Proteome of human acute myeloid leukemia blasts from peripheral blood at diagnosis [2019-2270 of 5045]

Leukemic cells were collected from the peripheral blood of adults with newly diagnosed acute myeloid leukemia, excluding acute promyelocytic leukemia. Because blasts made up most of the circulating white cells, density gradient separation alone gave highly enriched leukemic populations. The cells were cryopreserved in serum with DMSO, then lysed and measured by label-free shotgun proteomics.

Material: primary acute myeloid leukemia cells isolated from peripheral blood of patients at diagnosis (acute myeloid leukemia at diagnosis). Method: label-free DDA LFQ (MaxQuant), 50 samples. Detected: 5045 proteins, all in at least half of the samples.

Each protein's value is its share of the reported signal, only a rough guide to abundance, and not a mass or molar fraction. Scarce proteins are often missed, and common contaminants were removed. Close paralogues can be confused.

| Rank | Gene name | Protein id | Name | Amount (ppm) | Detected in |
| --- | --- | --- | --- | --- | --- |
| 2019 | PWP2 | Q15269 | Periodic tryptophan protein 2 homolog | 38 | 50/50 |
| 2020 | CDC73 | Q6P1J9 | Parafibromin | 38 | 50/50 |
| 2021 | NIT1 | Q86X76 | Deaminated glutathione amidase | 38 | 50/50 |
| 2022 | NARS2 | Q96I59 | Asparaginyl-tRNA synthetase | 38 | 50/50 |
| 2023 | CHCHD2 | Q9Y6H1 | Coiled-coil-helix-coiled-coil-helix domain-containing protein 2 | 38 | 50/50 |
| 2024 | TOLLIP | Q9H0E2 | Toll-interacting protein | 38 | 50/50 |
| 2025 | CDC40 | O60508 | Pre-mRNA-processing factor 17 | 38 | 50/50 |
| 2026 | HMGN4 | O00479 | High mobility group nucleosome-binding domain-containing protein 4 | 38 | 50/50 |
| 2027 | PABPC4 | Q13310 | Polyadenylate-binding protein 4 | 38 | 50/50 |
| 2028 | ELOVL1 | Q9BW60 | Very long chain fatty acid elongase 1 | 38 | 50/50 |
| 2029 | IMPDH1 | P20839 | Inosine-5'-monophosphate dehydrogenase 1 | 38 | 49/50 |
| 2030 | NDUFA7 | O95182 | NADH dehydrogenase [ubiquinone] 1 alpha subcomplex subunit 7 | 38 | 50/50 |
| 2031 | TRIR | Q9BQ61 | Telomerase RNA component interacting RNase | 38 | 50/50 |
| 2032 | UFD1 | Q92890 | Ubiquitin recognition factor in ER-associated degradation protein 1 | 38 | 50/50 |
| 2033 | MRPS22 | P82650 | Small ribosomal subunit protein mS22 | 38 | 50/50 |
| 2034 | CPVL | Q9H3G5 | Probable serine carboxypeptidase CPVL | 38 | 43/50 |
| 2035 | USP24 | Q9UPU5 | Ubiquitin carboxyl-terminal hydrolase 24 | 38 | 49/50 |
| 2036 | FTSJ3 | Q8IY81 | pre-rRNA 2'-O-ribose RNA methyltransferase FTSJ3 | 38 | 49/50 |
| 2037 | TIAL1 | Q01085 | Nucleolysin TIAR | 38 | 50/50 |
| 2038 | UCHL3 | P15374 | Ubiquitin carboxyl-terminal hydrolase isozyme L3 | 38 | 48/50 |
| 2039 | TOMM7 | Q9P0U1 | Mitochondrial import receptor subunit TOM7 homolog | 38 | 50/50 |
| 2040 | ACP1 | P24666 | Low molecular weight phosphotyrosine protein phosphatase | 38 | 50/50 |
| 2041 | TMA7 | Q9Y2S6 | Translation machinery-associated protein 7 | 38 | 50/50 |
| 2042 | VBP1 | P61758 | Prefoldin subunit 3 | 37 | 48/50 |
| 2043 | AKR1C3 | P42330 | Aldo-keto reductase family 1 member C3 | 37 | 48/50 |
| 2044 | POLR1C | O15160 | DNA-directed RNA polymerases I and III subunit RPAC1 | 37 | 50/50 |
| 2045 | NDUFA2 | O43678 | NADH dehydrogenase [ubiquinone] 1 alpha subcomplex subunit 2 | 37 | 50/50 |
| 2046 | LANCL1 | O43813 | Glutathione S-transferase LANCL1 | 37 | 47/50 |
| 2047 | RFC2 | P35250 | Replication factor C subunit 2 | 37 | 50/50 |
| 2048 | IAH1 | Q2TAA2 | Isoamyl acetate-hydrolyzing esterase 1 homolog | 37 | 49/50 |
| 2049 | GNG5 | P63218 | Guanine nucleotide-binding protein G(I)/G(S)/G(O) subunit gamma-5 | 37 | 50/50 |
| 2050 | IWS1 | Q96ST2 | Protein IWS1 homolog | 37 | 50/50 |
| 2051 | MPI | P34949 | Mannose-6-phosphate isomerase | 37 | 45/50 |
| 2052 | MRPL1 | Q9BYD6 | Large ribosomal subunit protein uL1m | 37 | 50/50 |
| 2053 | CCS | O14618 | Copper chaperone for superoxide dismutase | 37 | 50/50 |
| 2054 | MPP1 | Q00013 | 55 kDa erythrocyte membrane protein | 37 | 49/50 |
| 2055 | PREB | Q9HCU5 | Guanine nucleotide-exchange factor SEC12 | 37 | 50/50 |
| 2056 | CYBC1 | Q9BQA9 | Cytochrome b-245 chaperone 1 | 37 | 50/50 |
| 2057 | ATG7 | O95352 | Ubiquitin-like modifier-activating enzyme ATG7 | 37 | 47/50 |
| 2058 | ACTR1B | P42025 | Beta-centractin | 37 | 50/50 |
| 2059 | FCER1G | P30273 | High affinity immunoglobulin epsilon receptor subunit gamma | 37 | 45/50 |
| 2060 | MFAP1 | P55081 | Microfibrillar-associated protein 1 | 37 | 50/50 |
| 2061 | DNAJA3 | Q96EY1 | DnaJ homolog subfamily A member 3, mitochondrial | 37 | 50/50 |
| 2062 | WDR36 | Q8NI36 | WD repeat-containing protein 36 | 37 | 50/50 |
| 2063 | MRC1 | P22897 | Macrophage mannose receptor 1 | 37 | 50/50 |
| 2064 | GTF3C1 | Q12789 | General transcription factor 3C polypeptide 1 | 37 | 50/50 |
| 2065 | ASPSCR1 | Q9BZE9 | Tether containing UBX domain for GLUT4 | 36 | 47/50 |
| 2066 | ITGA4 | P13612 | Integrin alpha-4 | 36 | 50/50 |
| 2067 | SMAP2 | Q8WU79 | Stromal membrane-associated protein 2 | 36 | 48/50 |
| 2068 | STRN4 | Q9NRL3 | Striatin-4 | 36 | 50/50 |
| 2069 | ACOX1 | Q15067 | Peroxisomal acyl-coenzyme A oxidase 1 | 36 | 49/50 |
| 2070 | ARFGEF1 | Q9Y6D6 | Brefeldin A-inhibited guanine nucleotide-exchange protein 1 | 36 | 49/50 |
| 2071 | NAGA | P17050 | Alpha-N-acetylgalactosaminidase | 36 | 50/50 |
| 2072 | PEF1 | Q9UBV8 | Peflin | 36 | 50/50 |
| 2073 | CUL3 | Q13618 | Cullin-3 | 36 | 50/50 |
| 2074 | PTRH2 | Q9Y3E5 | Peptidyl-tRNA hydrolase 2, mitochondrial | 36 | 50/50 |
| 2075 | TXNDC17 | Q9BRA2 | Thioredoxin domain-containing protein 17 | 36 | 50/50 |
| 2076 | DDX24 | Q9GZR7 | ATP-dependent RNA helicase DDX24 | 36 | 50/50 |
| 2077 | PRRC2C | Q9Y520 | Protein PRRC2C | 36 | 47/50 |
| 2078 | SEL1L | Q9UBV2 | Protein sel-1 homolog 1 | 36 | 50/50 |
| 2079 | PGAM5 | Q96HS1 | Serine/threonine-protein phosphatase PGAM5, mitochondrial | 36 | 50/50 |
| 2080 | XPOT | O43592 | Exportin-T | 36 | 46/50 |
| 2081 | GIT1 | Q9Y2X7 | ARF GTPase-activating protein GIT1 | 36 | 50/50 |
| 2082 | RMDN1 | Q96DB5 | Regulator of microtubule dynamics protein 1 | 36 | 50/50 |
| 2083 | MRM1 | Q6IN84 | rRNA methyltransferase 1, mitochondrial | 36 | 49/50 |
| 2084 | SLC25A22 | Q9H936 | Mitochondrial glutamate carrier 1 | 36 | 50/50 |
| 2085 | IFI35 | P80217 | Interferon-induced 35 kDa protein | 36 | 50/50 |
| 2086 | DDX50 | Q9BQ39 | ATP-dependent RNA helicase DDX50 | 36 | 50/50 |
| 2087 | CGGBP1 | Q9UFW8 | CGG triplet repeat-binding protein 1 | 36 | 50/50 |
| 2088 | ATPAF1 | Q5TC12 | ATP synthase mitochondrial F1 complex assembly factor 1 | 36 | 46/50 |
| 2089 | BZW2 | Q9Y6E2 | eIF5-mimic protein 1 | 36 | 50/50 |
| 2090 | P4HA1 | P13674 | Prolyl 4-hydroxylase subunit alpha-1 | 35 | 50/50 |
| 2091 | GNPDA1 | P46926 | Glucosamine-6-phosphate deaminase 1 | 35 | 46/50 |
| 2092 | PDAP1 | Q13442 | 28 kDa heat- and acid-stable phosphoprotein | 35 | 50/50 |
| 2093 | EXOSC7 | Q15024 | Exosome complex component RRP42 | 35 | 50/50 |
| 2094 | SRSF4 | Q08170 | Serine/arginine-rich splicing factor 4 | 35 | 50/50 |
| 2095 | PFDN5 | Q99471 | Prefoldin subunit 5 | 35 | 50/50 |
| 2096 | CPNE2 | Q96FN4 | Copine-2 | 35 | 49/50 |
| 2097 | CDA | P32320 | Cytidine deaminase | 35 | 38/50 |
| 2098 | ATP5PF | P18859 | ATP synthase peripheral stalk subunit F6, mitochondrial | 35 | 50/50 |
| 2099 | PPP1CC | P36873 | Serine/threonine-protein phosphatase PP1-gamma catalytic subunit | 35 | 50/50 |
| 2100 | LAMTOR4 | Q0VGL1 | Ragulator complex protein LAMTOR4 | 35 | 50/50 |
| 2101 | SGTA | O43765 | Small glutamine-rich tetratricopeptide repeat-containing protein alpha | 35 | 50/50 |
| 2102 | INTS2 | Q9H0H0 | Integrator complex subunit 2 | 35 | 49/50 |
| 2103 | UBE2M | P61081 | NEDD8-conjugating enzyme Ubc12 | 35 | 50/50 |
| 2104 | CHD1L | Q86WJ1 | Chromodomain-helicase-DNA-binding protein 1-like | 35 | 48/50 |
| 2105 | NBAS | A2RRP1 | NBAS subunit of NRZ tethering complex | 35 | 50/50 |
| 2106 | TM9SF4 | Q92544 | Transmembrane 9 superfamily member 4 | 35 | 50/50 |
| 2107 | TOMM40L | Q969M1 | Mitochondrial import receptor subunit TOM40B | 35 | 47/50 |
| 2108 | DDX20 | Q9UHI6 | Probable ATP-dependent RNA helicase DDX20 | 35 | 48/50 |
| 2109 | GHITM | Q9H3K2 | Growth hormone-inducible transmembrane protein | 35 | 50/50 |
| 2110 | RNASEH2C | Q8TDP1 | Ribonuclease H2 subunit C | 35 | 49/50 |
| 2111 | TMED5 | Q9Y3A6 | Transmembrane emp24 domain-containing protein 5 | 35 | 50/50 |
| 2112 | VPS33A | Q96AX1 | Vacuolar protein sorting-associated protein 33A | 35 | 50/50 |
| 2113 | ADRM1 | Q16186 | Proteasomal ubiquitin receptor ADRM1 | 35 | 50/50 |
| 2114 | CALU | O43852 | Calumenin | 35 | 50/50 |
| 2115 | PRPSAP2 | O60256 | Phosphoribosyl pyrophosphate synthase-associated protein 2 | 35 | 49/50 |
| 2116 | NPM3 | O75607 | Nucleoplasmin-3 | 35 | 50/50 |
| 2117 | VPS18 | Q9P253 | Vacuolar protein sorting-associated protein 18 homolog | 35 | 50/50 |
| 2118 | BAG6 | P46379 | Large proline-rich protein BAG6 | 35 | 49/50 |
| 2119 | ACOT13 | Q9NPJ3 | Acyl-coenzyme A thioesterase 13 | 35 | 50/50 |
| 2120 | MCMBP | Q9BTE3 | Mini-chromosome maintenance complex-binding protein | 35 | 49/50 |
| 2121 | DCTPP1 | Q9H773 | dCTP pyrophosphatase 1 | 35 | 50/50 |
| 2122 | EXOSC5 | Q9NQT4 | Exosome complex component RRP46 | 35 | 49/50 |
| 2123 | RBM27 | Q9P2N5 | RNA-binding protein 27 | 35 | 50/50 |
| 2124 | PUS1 | Q9Y606 | Pseudouridylate synthase 1 homolog | 35 | 50/50 |
| 2125 | DYNLRB1/DYNLRB2 | Q9NP97 | Dynein light chain roadblock-type 1 | 35 | 50/50 |
| 2126 | LEMD2 | Q8NC56 | LEM domain-containing protein 2 | 35 | 49/50 |
| 2127 | PKN1 | Q16512 | Serine/threonine-protein kinase N1 | 34 | 48/50 |
| 2128 | SKAP2 | O75563 | Src kinase-associated phosphoprotein 2 | 34 | 47/50 |
| 2129 | VCAN | P13611 | Versican core protein | 34 | 37/50 |
| 2130 | PFDN6 | O15212 | Prefoldin subunit 6 | 34 | 50/50 |
| 2131 | ECHDC1 | Q9NTX5 | Ethylmalonyl-CoA decarboxylase | 34 | 47/50 |
| 2132 | CD38 | P28907 | ADP-ribosyl cyclase/cyclic ADP-ribose hydrolase 1 | 34 | 50/50 |
| 2133 | MPC1 | Q9Y5U8 | Mitochondrial pyruvate carrier 1 | 34 | 49/50 |
| 2134 | EBNA1BP2 | Q99848 | Probable rRNA-processing protein EBP2 | 34 | 50/50 |
| 2135 | FLI1 | Q01543 | Friend leukemia integration 1 transcription factor | 34 | 49/50 |
| 2136 | CREB1/CREM | P16220 | Cyclic AMP-responsive element-binding protein 1 | 34 | 50/50 |
| 2137 | TRIP12 | Q14669 | E3 ubiquitin-protein ligase TRIP12 | 34 | 50/50 |
| 2138 | NBN | O60934 | Nibrin | 34 | 49/50 |
| 2139 | NOC2L | Q9Y3T9 | Nucleolar complex protein 2 homolog | 34 | 50/50 |
| 2140 | SDF2L1 | Q9HCN8 | Stromal cell-derived factor 2-like protein 1 | 34 | 48/50 |
| 2141 | IPO9 | Q96P70 | Importin-9 | 34 | 48/50 |
| 2142 | RPL7L1 | Q6DKI1 | Ribosomal protein uL30-like | 34 | 50/50 |
| 2143 | HIGD2A | Q9BW72 | HIG1 domain family member 2A, mitochondrial | 34 | 48/50 |
| 2144 | WTAP | Q15007 | Pre-mRNA-splicing regulator WTAP | 34 | 50/50 |
| 2145 | MRTO4 | Q9UKD2 | mRNA turnover protein 4 homolog | 34 | 50/50 |
| 2146 | MYCBP | Q99417 | c-Myc-binding protein | 34 | 50/50 |
| 2147 | NDUFA3 | O95167 | NADH dehydrogenase [ubiquinone] 1 alpha subcomplex subunit 3 | 34 | 50/50 |
| 2148 | GALNT1 | Q10472 | Polypeptide N-acetylgalactosaminyltransferase 1 | 34 | 50/50 |
| 2149 | PTRHD1 | Q6GMV3 | Putative peptidyl-tRNA hydrolase PTRHD1 | 34 | 47/50 |
| 2150 | CLIC4 | Q9Y696 | Chloride intracellular channel protein 4 | 34 | 47/50 |
| 2151 | CHMP4B | Q9H444 | Charged multivesicular body protein 4b | 34 | 50/50 |
| 2152 | EXOSC6 | Q5RKV6 | Exosome complex component MTR3 | 34 | 50/50 |
| 2153 | PNPT1 | Q8TCS8 | Polyribonucleotide nucleotidyltransferase 1, mitochondrial | 34 | 50/50 |
| 2154 | NDUFC2/NDUFC2-KCTD14 | O95298 | NADH dehydrogenase [ubiquinone] 1 subunit C2 | 33 | 50/50 |
| 2155 | AGA | P20933 | N(4)-(beta-N-acetylglucosaminyl)-L-asparaginase | 33 | 50/50 |
| 2156 | METAP2 | P50579 | Methionine aminopeptidase 2 | 33 | 48/50 |
| 2157 | IGLC1 | P0CG04 | Immunoglobulin lambda constant 1 | 33 | 50/50 |
| 2158 | INTS1 | Q8N201 | Integrator complex subunit 1 | 33 | 50/50 |
| 2159 | CDS2 | O95674 | Phosphatidate cytidylyltransferase 2 | 33 | 50/50 |
| 2160 | RRP1B | Q14684 | Ribosomal RNA processing protein 1 homolog B | 33 | 50/50 |
| 2161 | OAT | P04181 | Ornithine aminotransferase, mitochondrial | 33 | 50/50 |
| 2162 | EXOSC3 | Q9NQT5 | Exosome complex component RRP40 | 33 | 50/50 |
| 2163 | PSTPIP2 | Q9H939 | Proline-serine-threonine phosphatase-interacting protein 2 | 33 | 49/50 |
| 2164 | ARHGAP9 | Q9BRR9 | Rho GTPase-activating protein 9 | 33 | 50/50 |
| 2165 | UTP14A | Q9BVJ6 | U3 small nucleolar RNA-associated protein 14 homolog A | 33 | 50/50 |
| 2166 | PCNP | Q8WW12 | PEST proteolytic signal-containing nuclear protein | 33 | 50/50 |
| 2167 | RHOT1 | Q8IXI2 | Mitochondrial Rho GTPase 1 | 33 | 50/50 |
| 2168 | EMG1 | Q92979 | Ribosomal RNA small subunit methyltransferase NEP1 | 33 | 50/50 |
| 2169 | MYCBP2 | O75592 | E3 ubiquitin-protein ligase MYCBP2 | 33 | 50/50 |
| 2170 | COMP | P49747 | Cartilage oligomeric matrix protein | 33 | 50/50 |
| 2171 | SRPK1 | Q96SB4 | SRSF protein kinase 1 | 33 | 48/50 |
| 2172 | MTOR | P42345 | Serine/threonine-protein kinase mTOR | 33 | 50/50 |
| 2173 | SMC4 | Q9NTJ3 | Structural maintenance of chromosomes protein 4 | 33 | 50/50 |
| 2174 | NUP188 | Q5SRE5 | Nucleoporin NUP188 | 33 | 50/50 |
| 2175 | ABCD3 | P28288 | ATP-binding cassette sub-family D member 3 | 33 | 49/50 |
| 2176 | RAB37 | Q96AX2 | Ras-related protein Rab-37 | 33 | 50/50 |
| 2177 | SERPINH1 | P50454 | Serpin H1 | 33 | 47/50 |
| 2178 | PTGS1 | P23219 | Prostaglandin G/H synthase 1 | 33 | 50/50 |
| 2179 | DOK3 | Q7L591 | Docking protein 3 | 33 | 48/50 |
| 2180 | AKAP13 | Q12802 | A-kinase anchor protein 13 | 32 | 47/50 |
| 2181 | BCS1L | Q9Y276 | Mitochondrial chaperone BCS1 | 32 | 50/50 |
| 2182 | SNCA | P37840 | Alpha-synuclein | 32 | 47/50 |
| 2183 | BRI3BP | Q8WY22 | BRI3-binding protein | 32 | 49/50 |
| 2184 | EMC3 | Q9P0I2 | ER membrane protein complex subunit 3 | 32 | 49/50 |
| 2185 | DBT | P11182 | Lipoamide acyltransferase component of branched-chain alpha-keto acid dehydrogenase complex, mitochondrial | 32 | 50/50 |
| 2186 | MRPL15 | Q9P015 | Large ribosomal subunit protein uL15m | 32 | 50/50 |
| 2187 | ACADSB | P45954 | Short/branched chain specific acyl-CoA dehydrogenase, mitochondrial | 32 | 50/50 |
| 2188 | RUNX1 | Q01196 | Runt-related transcription factor 1 | 32 | 50/50 |
| 2189 | SMARCA4 | P51532 | SWI/SNF-related matrix-associated actin-dependent regulator of chromatin subfamily A member 4 | 32 | 50/50 |
| 2190 | ZCCHC8 | Q6NZY4 | Zinc finger CCHC domain-containing protein 8 | 32 | 50/50 |
| 2191 | NME3 | Q13232 | Nucleoside diphosphate kinase 3 | 32 | 48/50 |
| 2192 | CD99 | P14209 | CD99 antigen | 32 | 50/50 |
| 2193 | AARS2 | Q5JTZ9 | Alanine--tRNA ligase, mitochondrial | 32 | 50/50 |
| 2194 | BYSL | Q13895 | Bystin | 32 | 50/50 |
| 2195 | GGCT | O75223 | Gamma-glutamylcyclotransferase | 32 | 47/50 |
| 2196 | ALDH3B1 | P43353 | Aldehyde dehydrogenase family 3 member B1 | 32 | 46/50 |
| 2197 | PPIL1 | Q9Y3C6 | Peptidyl-prolyl cis-trans isomerase-like 1 | 32 | 50/50 |
| 2198 | PRKACA | P17612 | cAMP-dependent protein kinase catalytic subunit alpha | 32 | 50/50 |
| 2199 | ATP6V1D | Q9Y5K8 | V-type proton ATPase subunit D | 32 | 49/50 |
| 2200 | SMG1 | Q96Q15 | Serine/threonine-protein kinase SMG1 | 32 | 36/50 |
| 2201 | POFUT1 | Q9H488 | GDP-fucose protein O-fucosyltransferase 1 | 32 | 49/50 |
| 2202 | SYF2 | O95926 | Pre-mRNA-splicing factor SYF2 | 32 | 50/50 |
| 2203 | DERA | Q9Y315 | Deoxyribose-phosphate aldolase | 32 | 50/50 |
| 2204 | LSM5 | Q9Y4Y9 | U6 snRNA-associated Sm-like protein LSm5 | 32 | 50/50 |
| 2205 | LRBA | P50851 | Lipopolysaccharide-responsive and beige-like anchor protein | 32 | 49/50 |
| 2206 | PTPRJ | Q12913 | Receptor-type tyrosine-protein phosphatase eta | 32 | 45/50 |
| 2207 | WAPL | Q7Z5K2 | Wings apart-like protein homolog | 32 | 50/50 |
| 2208 | ACSL4 | O60488 | Long-chain-fatty-acid--CoA ligase 4 | 32 | 50/50 |
| 2209 | SLC27A3 | Q5K4L6 | Long-chain fatty acid transport protein 3 | 32 | 50/50 |
| 2210 | ZW10 | O43264 | Centromere/kinetochore protein zw10 homolog | 32 | 50/50 |
| 2211 | PITHD1 | Q9GZP4 | PITH domain-containing protein 1 | 32 | 50/50 |
| 2212 | GALNT2 | Q10471 | Polypeptide N-acetylgalactosaminyltransferase 2 | 32 | 50/50 |
| 2213 | SWAP70 | Q9UH65 | Switch-associated protein 70 | 32 | 49/50 |
| 2214 | CHAMP1 | Q96JM3 | Chromosome alignment-maintaining phosphoprotein 1 | 32 | 50/50 |
| 2215 | RAB4B | P61018 | Ras-related protein Rab-4B | 32 | 50/50 |
| 2216 | RPS6KA5 | O75582 | Ribosomal protein S6 kinase alpha-5 | 31 | 49/50 |
| 2217 | KGD4 | P82909 | Alpha-ketoglutarate dehydrogenase component 4 | 31 | 50/50 |
| 2218 | TERF2 | Q15554 | Telomeric repeat-binding factor 2 | 31 | 50/50 |
| 2219 | NOC4L | Q9BVI4 | Nucleolar complex protein 4 homolog | 31 | 49/50 |
| 2220 | POSTN | Q15063 | Periostin | 31 | 48/50 |
| 2221 | COPS8 | Q99627 | COP9 signalosome complex subunit 8 | 31 | 50/50 |
| 2222 | PLEKHO2 | Q8TD55 | Pleckstrin homology domain-containing family O member 2 | 31 | 47/50 |
| 2223 | PIGT | Q969N2 | GPI-anchor transamidase component PIGT | 31 | 50/50 |
| 2224 | OGFR | Q9NZT2 | Opioid growth factor receptor | 31 | 47/50 |
| 2225 | BROX | Q5VW32 | BRO1 domain-containing protein BROX | 31 | 46/50 |
| 2226 | TBCB | Q99426 | Tubulin-folding cofactor B | 31 | 49/50 |
| 2227 | MFN2 | O95140 | Mitofusin-2 | 31 | 50/50 |
| 2228 | ITGA6 | P23229 | Integrin alpha-6 | 31 | 50/50 |
| 2229 | CR1 | P17927 | Complement receptor type 1 | 31 | 43/50 |
| 2230 | RRS1 | Q15050 | Ribosome biogenesis regulatory protein homolog | 31 | 49/50 |
| 2231 | ARFGAP2 | Q8N6H7 | ADP-ribosylation factor GTPase-activating protein 2 | 31 | 48/50 |
| 2232 | CHMP5 | Q9NZZ3 | Charged multivesicular body protein 5 | 31 | 50/50 |
| 2233 | ATP5MJ | P56378 | ATP synthase F(0) complex subunit j, mitochondrial | 31 | 50/50 |
| 2234 | PIK3AP1 | Q6ZUJ8 | Phosphoinositide 3-kinase adapter protein 1 | 31 | 47/50 |
| 2235 | UBXN7 | O94888 | UBX domain-containing protein 7 | 31 | 50/50 |
| 2236 | APOOL | Q6UXV4 | MICOS complex subunit MIC27 | 31 | 50/50 |
| 2237 | PREX1 | Q8TCU6 | Phosphatidylinositol 3,4,5-trisphosphate-dependent Rac exchanger 1 protein | 31 | 48/50 |
| 2238 | CTBS | Q01459 | Di-N-acetylchitobiase | 31 | 50/50 |
| 2239 | PDE12 | Q6L8Q7 | 2',5'-phosphodiesterase 12 | 31 | 49/50 |
| 2240 | IMPA1 | P29218 | Inositol monophosphatase 1 | 31 | 45/50 |
| 2241 | SULT1A4/SULT1A3 | P0DMN0 | Sulfotransferase 1A4 | 31 | 42/50 |
| 2242 | RBBP5 | Q15291 | Retinoblastoma-binding protein 5 | 31 | 50/50 |
| 2243 | EML3 | Q32P44 | Echinoderm microtubule-associated protein-like 3 | 31 | 49/50 |
| 2244 | COMMD3 | Q9UBI1 | COMM domain-containing protein 3 | 31 | 50/50 |
| 2245 | COX7A2L | O14548 | Cytochrome c oxidase subunit 7A2-like, mitochondrial | 31 | 50/50 |
| 2246 | POLDIP2 | Q9Y2S7 | Polymerase delta-interacting protein 2 | 31 | 50/50 |
| 2247 | CWC15 | Q9P013 | Spliceosome-associated protein CWC15 homolog | 31 | 50/50 |
| 2248 | UFM1 | P61960 | Ubiquitin-fold modifier 1 | 30 | 50/50 |
| 2249 | PFDN2 | Q9UHV9 | Prefoldin subunit 2 | 30 | 50/50 |
| 2250 | RHOT2 | Q8IXI1 | Mitochondrial Rho GTPase 2 | 30 | 50/50 |
| 2251 | FYB1 | O15117 | FYN-binding protein 1 | 30 | 49/50 |
| 2252 | SLC27A4 | Q6P1M0 | Long-chain fatty acid transport protein 4 | 30 | 47/50 |
| 2253 | CZIB | Q9NWV4 | CXXC motif containing zinc binding protein | 30 | 47/50 |
| 2254 | NECAP2 | Q9NVZ3 | Adaptin ear-binding coat-associated protein 2 | 30 | 46/50 |
| 2255 | ALOX5 | P09917 | Polyunsaturated fatty acid 5-lipoxygenase | 30 | 42/50 |
| 2256 | STXBP3 | O00186 | Syntaxin-binding protein 3 | 30 | 50/50 |
| 2257 | MACROH2A2 | Q9P0M6 | Core histone macro-H2A.2 | 30 | 33/50 |
| 2258 | FGD3 | Q5JSP0 | FYVE, RhoGEF and PH domain-containing protein 3 | 30 | 48/50 |
| 2259 | SPG21 | Q9NZD8 | Maspardin | 30 | 50/50 |
| 2260 | XPO5 | Q9HAV4 | Exportin-5 | 30 | 50/50 |
| 2261 | NAXE | Q8NCW5 | NAD(P)H-hydrate epimerase | 30 | 50/50 |
| 2262 | SYPL1 | Q16563 | Synaptophysin-like protein 1 | 30 | 47/50 |
| 2263 | MAX | P61244 | Protein max | 30 | 50/50 |
| 2264 | MRPL44 | Q9H9J2 | Large ribosomal subunit protein mL44 | 30 | 50/50 |
| 2265 | SEC61G | P60059 | Protein transport protein Sec61 subunit gamma | 30 | 50/50 |
| 2266 | EHHADH | Q08426 | Peroxisomal bifunctional enzyme | 30 | 44/50 |
| 2267 | RFC4 | P35249 | Replication factor C subunit 4 | 30 | 50/50 |
| 2268 | PNPLA6 | Q8IY17 | Patatin-like phospholipase domain-containing protein 6 | 30 | 50/50 |
| 2269 | PMVK | Q15126 | Phosphomevalonate kinase | 30 | 48/50 |
| 2270 | TOR1A | O14656 | Torsin-1A | 30 | 50/50 |